Teneurin-1 (Tenm1) in Mus musculus

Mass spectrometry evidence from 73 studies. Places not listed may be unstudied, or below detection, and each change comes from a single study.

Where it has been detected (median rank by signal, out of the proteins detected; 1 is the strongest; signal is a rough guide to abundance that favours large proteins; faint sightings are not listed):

- 1-cell embryo [no. 430 of 2500 (1 study)]
- calvaria [no. 780 of 4600 (1 study)]
- urine [no. 340 of 580 (1 study)]
- cortical GFP-negative cells [no. 1200 of 4700 (1 study)]
- thalamus [no. 1900 of 8800 (1 study)]
- cerebrospinal fluid [no. 1000 of 1900 (1 study)]
- primary neurons [no. 2400 of 9200 (1 study)]
- cortical neurons [no. 2000 of 6000 (5 studies, 1400 to 4100)]
- pelvis [no. 2100 of 6100 (1 study)]
- dentate gyrus [no. 1900 of 4700 (1 study)]
- femur [no. 2600 of 6200 (1 study)]
- cultured hippocampal neurons [no. 2300 of 4400 (1 study)]
- mixed forebrain culture [no. 2100 of 3300 (1 study)]
- hippocampal neurons [no. 3300 of 8000 (1 study)]
- prefrontal cortex [no. 2900 of 5600 (4 studies, 2700 to 3700)]
- hippocampus [no. 3000 of 5200 (13 studies, middle half 2200 to 3400)]
- striatum [no. 3600 of 7200 (4 studies, 1600 to 4000)]
- brain [no. 3500 of 6600 (21 studies, middle half 2900 to 3900)]
- cerebral cortex [no. 3500 of 6600 (5 studies, 1400 to 4800)]
- frontal cortex [no. 3200 of 5400 (2 studies, 2800 to 3600)]
- hypothalamus [no. 3600 of 6300 (3 studies, 3400 to 4100)]
- kidney [no. 5200 of 11000 (1 study)]
- cerebellum [no. 4200 of 6700 (2 studies, 3800 to 4700)]
- retina [no. 5000 of 7300 (1 study)]

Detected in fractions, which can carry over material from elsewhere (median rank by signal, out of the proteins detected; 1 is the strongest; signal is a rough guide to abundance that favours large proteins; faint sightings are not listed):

- brain, membranes [no. 500 of 4300 (2 studies, 390 to 610)]
- cerebral cortex, synaptoneurosomes [no. 1100 of 8600 (1 study)]
- inferior colliculus, synaptosome-enriched P2 fraction [no. 1100 of 4700 (1 study)]
- hippocampus, synaptosomes [no. 2100 of 8100 (1 study)]
- cerebral cortex, synaptosomes [no. 2200 of 8100 (1 study)]

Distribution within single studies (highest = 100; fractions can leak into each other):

- brain 100, liver 58, kidney 46

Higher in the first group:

- mouse oocytes and preimplantation embryos | morula vs 8-cell embryo | 1.8x (n=3)

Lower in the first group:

- brain of C57BL/6J mice | 4 weeks vs 1 week of age | 1.5x (n=9)
- cranial motor neurons induced from mouse embryonic stem cells | cyclopiazonic acid (36 h) vs untreated | 1.4x (n=2)

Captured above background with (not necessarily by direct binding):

- biotin-labeled proteins enriched from mouse cerebellum after in vivo photo-proximity labeling with GRID2 nanobody Nb381-DBF and labeling reagent 1 | light irradiation (100 mA) vs no light | 2x (n=2)
- biotin-labeled proteins enriched from mouse cerebellum after in vivo photo-proximity labeling with GRID2 nanobody Nb381-DBF and labeling reagent 3 (Hyd-PEG4-dBt) | light irradiation (100 mA) vs no light | 3.3x (n=2)
- biotin-labeled proteins enriched from mouse cerebellum after in vivo photo-proximity labeling with GRID2 nanobody Nb381-DBF and labeling reagent 3 (Hyd-PEG4-dBt) | light irradiation (50 mA) vs no light | 3.3x (n=2)
- streptavidin pull-downs from somatosensory cortex of Tlx3-Cre mice (layer 5 IT neurons) | PSD-targeted TurboID vs no TurboID | 3.1x (n=2)

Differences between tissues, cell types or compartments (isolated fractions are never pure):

- Mus musculus | GFP-positive interneurons vs GFP-negative cells, both sham | 2x higher (n=6)
- Mus musculus | kidney vs brain | 3.3x lower (n=2)
- Mus musculus | kidney vs brain | 2.2x lower (n=2)
- Mus musculus | liver vs brain | 1.7x lower (n=2)